# Pseudomonas aeruginosa Putative phenazine biosynthesis protein, PhzF family (PA14_18020)

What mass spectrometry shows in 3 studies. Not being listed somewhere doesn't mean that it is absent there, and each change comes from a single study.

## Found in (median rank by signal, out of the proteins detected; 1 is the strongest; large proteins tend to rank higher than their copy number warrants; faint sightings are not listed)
* pellicle biofilm; #1000 of 1800 (1 study)
* cultured cells; #1700 of 2800 (3 studies, 1300 to 1800)

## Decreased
* nutrient-replete growth vs 48 h nitrogen starvation [Pseudomonas aeruginosa UCBPP-PA14 cells in MOPS minimal medium]: 5.1x (n=4)